**Nplp2 – Neuropeptide-like 2 in Drosophila melanogaster [Q9VU58]**

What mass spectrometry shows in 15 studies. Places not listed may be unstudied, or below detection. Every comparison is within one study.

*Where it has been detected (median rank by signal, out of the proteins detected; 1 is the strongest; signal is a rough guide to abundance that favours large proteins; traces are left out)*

* prepupa: #31 of 6900 (1 study)
* whole body: #37 of 3100 (3 studies, 33 to 1900)
* larva: #65 of 5100 (2 studies, 20 to 110)
* head: #220 of 4600 (4 studies, 64 to 1100)
* testis: #360 of 5700 (1 study)
* male accessory gland: #200 of 1500 (1 study)
* female reproductive tract: #230 of 1700 (1 study)
* flight muscle: #280 of 2200 (1 study)
* preblastoderm embryo extract: #440 of 2500 (1 study)
* embryo: #380 of 1600 (1 study)

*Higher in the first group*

* Drosophila melanogaster prepupae | Lsp2 knockdown vs control | 2.3-fold (n=6)

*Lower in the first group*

* dissected guts of adult female Drosophila melanogaster | P. entomophila infection (16 h) vs uninfected | 2.1-fold (n=5)

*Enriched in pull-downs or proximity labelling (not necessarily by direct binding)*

* biotinylated proteins pulled down from larval hemolymph of Drosophila melanogaster expressing a biotin ligase in the fat body | Golgi Mgat2-TurboID vs lacZ control without TurboID | 40-fold (n=3)
* biotinylated proteins pulled down from larval hemolymph of Drosophila melanogaster expressing a biotin ligase in the fat body | Golgi Mgat2-TurboID vs cytosolic V5-TurboID | 70-fold (n=3)
* biotinylated proteins pulled down from larval hemolymph of Drosophila melanogaster expressing a biotin ligase in the fat body | ER BirA*G3-ER vs lacZ control without TurboID | 39-fold (n=3)